XP_020944244.1 – 60S ribosomal protein L30 isoform X1, Sus scrofa

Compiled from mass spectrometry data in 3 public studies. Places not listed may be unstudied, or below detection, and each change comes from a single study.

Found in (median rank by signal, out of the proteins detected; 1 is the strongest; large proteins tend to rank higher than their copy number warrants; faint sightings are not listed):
• muscle satellite cells  no. 140 of 2700 (1 study)
• skeletal muscle (upper arm)  no. 330 of 1600 (1 study)
• skeletal muscle (thigh)  no. 340 of 1700 (1 study)
• skeletal muscle  no. 420 of 1800 (2 studies, 390 to 450)
• heart  no. 540 of 1700 (1 study)
• triceps brachii muscle  no. 430 of 950 (1 study)
• biceps femoris muscle  no. 420 of 910 (1 study)

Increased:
• DMD exon 52 deletion vs wild type, 4 months old, in skeletal muscle of domestic pigs: 1.6-fold (n=4)